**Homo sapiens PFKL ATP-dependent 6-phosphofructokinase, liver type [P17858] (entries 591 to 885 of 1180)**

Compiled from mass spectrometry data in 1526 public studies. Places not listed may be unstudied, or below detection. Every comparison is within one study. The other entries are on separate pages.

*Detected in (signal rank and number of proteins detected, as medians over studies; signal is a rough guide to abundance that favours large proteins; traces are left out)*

- SCaBER cells [#1100 of 5400 (1 study)]
- MD55A3 cells [#1300 of 7700 (1 study)]
- induced pluripotent stem cells [#1200 of 7000 (20 studies, middle half 880 to 1800)]
- CHLA-266 cells [#780 of 2700 (1 study)]
- pancreatic islets [#1000 of 4700 (3 studies, 720 to 1100)]
- SUIT-2.028 cells [#620 of 1700 (1 study)]
- Caco-2 cells (Homo sapiens with Severe acute respiratory syndrome coronavirus 2) [#1100 of 5100 (4 studies, 320 to 1600)]
- CD8+ CAR-T cells [#1200 of 6400 (1 study)]
- vertebra bone marrow [#1100 of 5400 (1 study)]
- right ventricle myocardium [#770 of 2600 (1 study)]
- Panc-1 cells [#1200 of 6200 (6 studies, 490 to 3300)]
- medial ganglionic eminence [#420 of 760 (1 study)]
- Calu-3 cells (Homo sapiens with Severe acute respiratory syndrome coronavirus 2) [#1300 of 7400 (4 studies, 660 to 1700)]
- motor cortex [#830 of 3000 (1 study)]
- hematopoietic stem cells [#890 of 3500 (1 study)]
- KM12SM cells [#1200 of 6700 (1 study)]
- Ramos cells [#1000 of 4500 (5 studies, 770 to 1200)]
- RERF-LC-KJ cells [#870 of 3300 (1 study)]
- iPSC-derived endothelial cells [#1300 of 6700 (1 study)]
- NIH:OVCAR-3 cells [#1100 of 4900 (1 study)]
- keratinocytes [#980 of 4100 (6 studies, 560 to 1800)]
- primary hepatocytes [#1100 of 4900 (3 studies, 650 to 1300)]
- low-grade serous ovarian carcinoma cell lines [#1100 of 5500 (1 study)]
- MOLT-16 cells [#890 of 3400 (1 study)]
- epidermal keratinocytes [#840 of 2900 (3 studies, 780 to 1100)]
- HPNE cells [#1100 of 4900 (1 study)]
- head and neck squamous cell carcinoma tumor [#1500 of 9200 (1 study)]
- AC16 cells (Homo sapiens with Severe acute respiratory syndrome coronavirus 2) [#1000 of 4400 (1 study)]
- olfactory mucosa [#900 of 3300 (1 study)]
- Caki-2 cells [#710 of 2100 (2 studies, 570 to 850)]
- spinal cord [#440 of 820 (1 study)]
- SW480 cells [#1200 of 6500 (9 studies, middle half 1100 to 1300)]
- HPB-ALL cells [#890 of 3200 (1 study)]
- LM2 cells [#1300 of 7400 (1 study)]
- sensorimotor cortex [#890 of 3200 (1 study)]
- seminal plasma [#440 of 780 (1 study)]
- bone marrow mesenchymal progenitor cells [#920 of 3500 (1 study)]
- mature scar [#590 of 1400 (1 study)]
- epidermis of skin equivalent [#960 of 3700 (1 study)]
- lateral ganglionic eminence [#440 of 770 (1 study)]
- IMR-32 cells [#900 of 3200 (1 study)]
- Flp-In T-REx 293 cells [#1500 of 8300 (1 study)]
- Huh7 cells [#1400 of 7300 (10 studies, middle half 1100 to 1700)]
- pancreatic tumor epithelium [#900 of 3200 (1 study)]
- HaCaT cells [#1000 of 3900 (7 studies, 750 to 2200)]
- H9 embryonic stem cells [#1100 of 4600 (1 study)]
- cardiac microtissue [#920 of 3300 (1 study)]
- MCF10A cells [#1100 of 4500 (10 studies, middle half 990 to 1300)]
- Expi293F cells [#930 of 3400 (1 study)]
- trigeminal ganglion [#770 of 2300 (1 study)]
- PEER cells [#930 of 3400 (1 study)]
- HMEC-1 cells [#930 of 3300 (1 study)]
- iPS cells [#930 of 3400 (5 studies, 500 to 1100)]
- umbilical cord blood [#750 of 2200 (1 study)]
- breast lobules [#490 of 900 (1 study)]
- thyroid [#710 of 1900 (3 studies, 200 to 820)]
- arterial media [#420 of 670 (1 study)]
- pancreatic tumor stroma [#710 of 1900 (1 study)]
- bile [#730 of 2000 (2 studies, 640 to 830)]
- HSB-2 cells [#940 of 3300 (1 study)]
- subcutaneous adipose tissue [#900 of 3100 (4 studies, 520 to 1300)]
- WM239A cells [#1400 of 7200 (1 study)]
- RD cells [#1400 of 7700 (2 studies, 890 to 2000)]
- SK-MEL-2 cells [#1300 of 6600 (1 study)]
- proximal tubular epithelial cells [#1300 of 6400 (1 study)]
- RPE1 cells [#1000 of 3800 (4 studies, 700 to 1600)]
- P12-ICHIKAWA cells [#950 of 3300 (1 study)]
- lung alveoli [#680 of 1700 (1 study)]
- CCRF-CEM cells [#1000 of 3600 (1 study)]
- vertebra [#1300 of 5700 (1 study)]
- HMC3 cells [#1500 of 8100 (2 studies, 850 to 2200)]
- cortical neurons [#780 of 2200 (1 study)]
- SW480 and SW620 cells [#1000 of 3700 (1 study)]
- tear fluid and conjunctival cells [#560 of 1100 (1 study)]
- heart left ventricle [#1400 of 6800 (2 studies, 1200 to 1600)]
- MDA-MB-231 cells [#1100 of 4300 (36 studies, middle half 860 to 1400)]
- ovary [#1000 of 3600 (2 studies, 720 to 1300)]
- RT-112 cells [#860 of 2600 (2 studies, 180 to 1500)]
- neurons [#1300 of 5800 (1 study)]
- KMS-34 cells [#1200 of 4700 (1 study)]
- SNU-C5 cells (Homo sapiens with Escherichia coli) [#1600 of 9100 (1 study)]
- mammary gland [#520 of 950 (1 study)]
- KGN cells [#1100 of 4100 (3 studies, 680 to 1300)]
- NCI-H929 cells [#1600 of 8500 (1 study)]
- hepatocyte-like cells [#980 of 3300 (1 study)]
- teratoma [#1000 of 3400 (1 study)]
- exocrine pancreas [#1300 of 5800 (2 studies, 830 to 1800)]
- glomeruli [#690 of 1600 (3 studies, 68 to 730)]
- muscle-tendon tissue [#950 of 3000 (1 study)]
- valve interstitial cells [#1500 of 7600 (1 study)]
- T24 cells [#1300 of 5700 (3 studies, 790 to 1600)]
- intrahepatic cholangiocarcinoma cell lines [#900 of 2700 (1 study)]
- bronchial epithelial cells [#1200 of 4600 (2 studies, 540 to 1800)]
- iPSC-derived astrocytes [#1400 of 6800 (3 studies, 1200 to 1500)]
- drain fluid [#680 of 1500 (1 study)]
- SNU-C5 cells [#1600 of 8000 (1 study)]
- HFE cells [#730 of 1700 (1 study)]
- bronchoalveolar lavage fluid [#1000 of 3200 (2 studies, 900 to 1100)]
- embryonic stem cells [#1500 of 7100 (6 studies, 930 to 1700)]
- Jurkat cells [#1400 of 6200 (17 studies, middle half 900 to 1900)]
- U2OS cells [#1300 of 5000 (19 studies, middle half 1000 to 1400)]
- urine [#860 of 2300 (3 studies, 590 to 1500)]
- tumor pericytes [#1300 of 5600 (1 study)]
- iPSC-derived podocytes [#1100 of 3400 (1 study)]
- Huh7 xenograft tumor (Homo sapiens with Mus musculus) [#1200 of 4400 (1 study)]
- surgical drain fluid [#750 of 1700 (1 study)]
- pelvis bone marrow [#1300 of 5500 (1 study)]
- bladder cancer cell lines [#1300 of 4900 (1 study)]
- duodenum [#660 of 1300 (2 studies, 570 to 760)]
- oral squamous cell carcinoma tissue [#750 of 1700 (1 study)]
- inner annulus fibrosus [#570 of 970 (1 study)]
- IMR-90 cells [#1600 of 7500 (1 study)]
- myotubes [#920 of 2500 (3 studies, 480 to 1000)]
- nasal mucosa [#900 of 2400 (2 studies, 460 to 1300)]
- pancreatic ductal adenocarcinoma cells [#700 of 1400 (1 study)]
- MO3.13 cells [#1000 of 3200 (1 study)]
- right atrial appendage [#1200 of 3900 (1 study)]
- prefrontal cortex [#760 of 1600 (3 studies, 560 to 1100)]
- hCMEC/D3 cells [#1400 of 5500 (2 studies, 1000 to 1700)]
- 451Lu cells [#1200 of 4000 (1 study)]
- saliva (microbial community with Homo sapiens) [#630 of 1100 (1 study)]
- colon cancer cells [#1500 of 6100 (1 study)]
- telencephalic organoids [#1400 of 5900 (1 study)]
- SW620 cells [#1300 of 5000 (6 studies, 870 to 1500)]
- mitral valve [#1000 of 3000 (1 study)]
- SK-MEL-239 cells [#1300 of 4700 (1 study)]
- infected red blood cells (Plasmodium falciparum with Homo sapiens) [#820 of 1900 (1 study)]
- lung adenocarcinoma cells [#1600 of 7100 (2 studies, 590 to 2600)]
- A431 cells [#1500 of 6200 (4 studies, 760 to 2500)]
- 143B cells [#1300 of 4500 (1 study)]
- iPSC-derived cardiomyocytes [#1300 of 4600 (8 studies, middle half 1000 to 1500)]
- skull bone marrow [#1300 of 4300 (1 study)]
- outer annulus fibrosus [#750 of 1500 (1 study)]
- SCC61 cells [#1100 of 3300 (1 study)]
- appendix [#870 of 2000 (1 study)]
- SUM159PT cells [#1500 of 5600 (5 studies, 680 to 2200)]
- embryoid bodies [#1700 of 7200 (1 study)]
- astrocytes (Homo sapiens with Severe acute respiratory syndrome coronavirus 2) [#1500 of 5600 (1 study)]
- MOLT-4 cells [#1500 of 5600 (2 studies, 860 to 2100)]
- SK-MEL-147 cells [#1800 of 8000 (1 study)]
- 293T cells [#1400 of 5400 (2 studies, 760 to 2100)]
- QBI-293 cells [#1700 of 7000 (1 study)]
- brainstem organoids [#1100 of 3000 (1 study)]
- colon submucosa/wall [#1100 of 3000 (1 study)]
- Flp-In 293 cells [#1800 of 7700 (1 study)]
- NCI-H1650 cells [#1200 of 3300 (1 study)]
- sweat [#620 of 940 (1 study)]
- rectal cancer [#1300 of 4000 (1 study)]
- NCH82 cells [#1000 of 2600 (1 study)]
- LX-2 cells [#1700 of 7300 (2 studies, 1300 to 2100)]
- A431/CCKBR cells [#1200 of 3500 (1 study)]
- luminal progenitor cells [#1600 of 5800 (1 study)]
- A549 cells (Homo sapiens with Influenza B virus) [#1500 of 5300 (1 study)]
- skin mast cells [#1100 of 2900 (1 study)]
- coronary artery smooth muscle cells [#1200 of 3600 (2 studies)]
- A549 cells (Homo sapiens with Simian adenovirus Y25 with Severe acute respiratory syndrome coronavirus 2) [#1600 of 6400 (1 study)]
- KCNR cells [#1900 of 8700 (1 study)]
- aortic valve [#1300 of 3800 (1 study)]
- soleus muscle [#1400 of 4700 (2 studies, 400 to 2400)]
- A549-hACE2 cells [#1700 of 6700 (1 study)]
- aortic smooth muscle cells [#1500 of 5300 (1 study)]
- NP/inner annulus fibrosus [#660 of 990 (1 study)]
- ECRF24 cells [#1200 of 3300 (1 study)]
- A549-ACE2 cells (Homo sapiens with Severe acute respiratory syndrome-related coronavirus) [#1600 of 5700 (1 study)]
- gingival crevicular fluid (Homo sapiens with microbial community) [#1100 of 2500 (1 study)]
- A549 cells (Homo sapiens with Influenza A virus) [#1800 of 7100 (4 studies, 1000 to 2200)]
- astrocytes [#1400 of 4000 (3 studies, 400 to 1700)]
- A549 cells [#1700 of 6300 (26 studies, middle half 1300 to 2100)]
- A375 cells [#1600 of 5900 (14 studies, middle half 1400 to 2200)]
- A549-hACE2 cells (Homo sapiens with Severe acute respiratory syndrome coronavirus 2) [#1800 of 6700 (1 study)]
- epithelial cells [#1100 of 2900 (1 study)]
- blood plasma [#710 of 1100 (2 studies, 630 to 780)]
- induced hepatocytes [#1700 of 5900 (1 study)]
- Hs 766T cells [#1100 of 2400 (2 studies, 1000 to 1100)]
- EBC-1 cells [#1800 of 7100 (1 study)]
- RD cells (Homo sapiens with Enterovirus A71) [#1100 of 2600 (1 study)]
- HPDE cells [#1100 of 2500 (1 study)]
- HepaRG cells [#1000 of 2200 (3 studies, 960 to 1200)]
- melanoma tumor [#1100 of 2700 (1 study)]
- CFPAC-1 cells [#1000 of 2200 (2 studies, 930 to 1100)]
- astrocytes (Homo sapiens with Human immunodeficiency virus 1 with Severe acute respiratory syndrome coronavirus 2) [#1600 of 5600 (1 study)]
- Calu-3 cells [#1900 of 7400 (2 studies, 1700 to 2100)]
- Huh-7 Lunet cells [#1100 of 2700 (1 study)]
- stratum corneum [#1300 of 3500 (1 study)]
- ChiPS4 cells [#1400 of 3900 (1 study)]
- Capan-2 cells [#1300 of 3600 (2 studies, 1200 to 1400)]
- WPMY-1 cells [#1200 of 3100 (1 study)]
- NCI-H292 cells [#1000 of 2000 (1 study)]
- LN-229 cells [#1200 of 2900 (1 study)]
- amniotic fluid cells [#1200 of 2700 (1 study)]
- 3D intestinal model [#740 of 1100 (1 study)]
- lung airway cells [#870 of 1500 (1 study)]
- left atrial appendage [#1100 of 2200 (1 study)]
- BLM cells [#2000 of 7700 (1 study)]
- JSQ-3 cells [#1300 of 3300 (1 study)]
- cardiac organoids [#1700 of 5200 (2 studies, 1600 to 1700)]
- C1R cells [#1100 of 2200 (1 study)]
- menstrual blood-derived mesenchymal stem cells [#840 of 1300 (1 study)]
- SUIT-2 cells [#1100 of 2300 (2 studies, 1000 to 1200)]
- H1975 cells [#1300 of 3000 (1 study)]
- iPSC-derived cardiomyocyte differentiation culture [#1600 of 4400 (1 study)]
- HGEK-16 gingival keratinocytes (Homo sapiens with Aggregatibacter aphrophilus) [#1400 of 3300 (1 study)]
- A549-ACE2 cells (Homo sapiens with Severe acute respiratory syndrome coronavirus 2) [#1800 of 5700 (3 studies, 1100 to 1900)]
- RKO cells [#1800 of 5600 (8 studies, middle half 1600 to 2100)]
- IGROV1 cells [#1700 of 5200 (1 study)]
- A549-ACE2 cells [#1800 of 5700 (3 studies, 1100 to 2000)]
- OV81.2 cells [#2000 of 7200 (1 study)]
- adipose tissue mast cells [#1300 of 3000 (1 study)]
- seminal vesicle [#1000 of 1800 (1 study)]
- SK-N-BE(2) cells [#1900 of 6600 (2 studies, 1600 to 2300)]
- Huh7 cells (Homo sapiens with Severe acute respiratory syndrome coronavirus 2) [#1800 of 5900 (2 studies, 1500 to 2200)]
- adipose-derived stem cells [#1300 of 3100 (1 study)]
- HGEK-16 gingival keratinocytes (Homo sapiens with Aggregatibacter aphrophilus with Aggregatibacter actinomycetemcomitans) [#1400 of 3300 (1 study)]
- 293T cells (Homo sapiens with Severe acute respiratory syndrome coronavirus 2) [#2100 of 7600 (1 study)]
- OVCAR-8 cells [#1900 of 6300 (2 studies, 1700 to 2200)]
- HEL cells [#1800 of 5500 (1 study)]
- ERα-CALUX cells [#1700 of 4700 (1 study)]
- lymph node perfusate [#930 of 1500 (1 study)]
- NLF cells [#1500 of 3600 (1 study)]
- HEK293T cells (Homo sapiens with Severe acute respiratory syndrome coronavirus 2) [#1800 of 5200 (1 study)]
- anus [#1200 of 2600 (1 study)]
- HGEK-16 gingival keratinocytes (Homo sapiens with Aggregatibacter actinomycetemcomitans) [#1400 of 3300 (1 study)]
- 1BR3-hTERT cells [#2100 of 7400 (1 study)]
- LUHMES cells [#1700 of 4700 (2 studies)]
- ES-2 cells [#1700 of 4800 (1 study)]
- Mast97 cells [#2300 of 8700 (1 study)]
- PANC-1 and stellate cell co-culture [#1100 of 2000 (1 study)]
- PL45 cells [#1300 of 2500 (1 study)]
- gingiva [#960 of 1400 (1 study)]
- tumor-associated macrophages [#1700 of 4700 (2 studies, 450 to 3000)]
- HT-1080 cells [#1800 of 5000 (5 studies, 1500 to 2100)]
- 786-O cells [#1100 of 1900 (2 studies, 1000 to 1200)]
- LN-18 cells [#1200 of 2300 (1 study)]
- OVSAHO cells [#1800 of 5000 (1 study)]
- HGEK-16 gingival keratinocytes [#1400 of 3100 (1 study)]
- LNCaP-abl cells [#1100 of 1900 (1 study)]
- H4 neuroglioma cells [#1500 of 3500 (1 study)]
- MEL202 R625G-DEG cells [#2300 of 7900 (1 study)]
- imBMEP-A cells [#1500 of 3500 (1 study)]
- H292 cells [#1100 of 1700 (1 study)]
- prostate cancer cells [#2400 of 8400 (2 studies, 1400 to 3300)]
- HPAC cells [#1300 of 2400 (3 studies, 1100 to 1300)]
- iPSC-derived neural stem cells (Homo sapiens with Zika virus) [#1000 of 1500 (1 study)]
- cultured breast cell line [#2200 of 6900 (1 study)]
- SU.86.86 cells [#2300 of 7900 (1 study)]
- NBL-S cells [#1600 of 3900 (1 study)]
- SQ20B cells [#1500 of 3200 (1 study)]
- MAST109 cells [#2500 of 8700 (1 study)]
- iPSC-derived neural stem cells [#1000 of 1500 (1 study)]
- BE(2)-C cells [#2000 of 5400 (2 studies, 1300 to 2600)]
- HSMM-C3 cells [#1700 of 4100 (1 study)]
- diffuse intrinsic pontine glioma cells [#1400 of 2600 (1 study)]
- EGI-1 cells [#2100 of 5800 (1 study)]
- SK-N-SH cells (Homo sapiens with Severe acute respiratory syndrome coronavirus 2) [#1900 of 4600 (1 study)]
- Patu-T cells [#1500 of 2800 (1 study)]
- A549 cells (Homo sapiens with Human adenovirus C serotype 5) [#2100 of 5600 (1 study)]
- bile duct [#1900 of 4600 (1 study)]
- SUP-T1 cells [#1500 of 2700 (2 studies, 1200 to 1700)]
- HK-2 cells [#1900 of 4600 (2 studies, 1200 to 2700)]
- A375R cells [#2100 of 5600 (1 study)]
- pancreatic cancer cell lines [#1700 of 3500 (1 study)]
- A1847 cells [#1900 of 4400 (1 study)]
- H1688 cells [#1300 of 2200 (1 study)]
- BeWo b30 cells [#1800 of 4000 (1 study)]
- interventricular septum [#2100 of 5400 (1 study)]
- HD-MB03 cells [#1900 of 4300 (2 studies, 1800 to 2100)]
- SK-N-BE(2) cells (Homo sapiens with Human alphaherpesvirus 3) [#2200 of 5600 (1 study)]
- HaCaT cells (Homo sapiens with Human alphaherpesvirus 1) [#2200 of 5800 (1 study)]
- myocardium [#1600 of 2800 (1 study)]
- HCA2 fibroblasts [#1300 of 2000 (1 study)]
- Caki-1 cells [#1600 of 2800 (2 studies, 1000 to 2200)]
- stem cell-derived islets [#2100 of 4700 (1 study)]
- WM-266-4 cells [#1500 of 2500 (1 study)]
- ACHN cells [#1800 of 3400 (1 study)]
- hTERT-BJ-5ta fibroblasts [#1500 of 2300 (1 study)]
- SK-N-SH cells (Homo sapiens with West Nile virus) [#1700 of 3200 (1 study)]
- OMM2.5 cells [#1800 of 3400 (1 study)]
- CaOV3 cells [#2200 of 5000 (1 study)]
- A549 cells (Homo sapiens with Severe acute respiratory syndrome coronavirus 2) [#2000 of 4100 (4 studies, 1000 to 2300)]
- RMG-1 cells [#1600 of 2500 (1 study)]
- SK-N-SH cells [#1800 of 3300 (1 study)]
- intracellular in epithelial cells (Pseudomonas aeruginosa with Homo sapiens) [#2100 of 4200 (1 study)]
- JHOC-5 cells [#2700 of 6900 (2 studies, 2500 to 3000)]
- fibroblasts (Homo sapiens with Human betaherpesvirus 5) [#2800 of 6900 (1 study)]
- breast cell lines [#1600 of 2300 (1 study)]
- SK-N-SH cells (Homo sapiens with Japanese encephalitis virus) [#1900 of 3200 (1 study)]
- UM-UC-3 cells [#2200 of 4100 (2 studies, 1100 to 3300)]
- SK-N-BE(2)-C cells [#2400 of 4700 (1 study)]
- neuroblastoma cells [#2100 of 3800 (1 study)]
- MelJuSo cells [#2500 of 5000 (2 studies, 1900 to 3100)]
- VL-17A cells [#2900 of 6100 (1 study)]
- N/TERT-1 keratinocytes [#3100 of 6900 (1 study)]
- OMM2.3 cells [#2200 of 3300 (1 study)]
- CuFi-5 cells [#2400 of 3700 (1 study)]
- RC-K8 cells [#3700 of 7800 (1 study)]